Major sperm protein 55/57 (msp-55) in Caenorhabditis elegans [Q17856]

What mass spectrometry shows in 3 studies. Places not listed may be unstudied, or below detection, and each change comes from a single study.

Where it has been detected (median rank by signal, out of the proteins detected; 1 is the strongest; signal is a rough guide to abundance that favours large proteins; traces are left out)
• whole body — #1300 of 5100 (3 studies, 580 to 2400)

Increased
• whole adult wild-type Caenorhabditis elegans worms; 15 °C vs 20 °C, both vehicle control (HCl): 5.3× (n=4)

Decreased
• whole adult Caenorhabditis elegans worms fed E. coli HT115; adult day 12 vs adult day 2, both control RNAi: quantified only in control day 2 (n=5)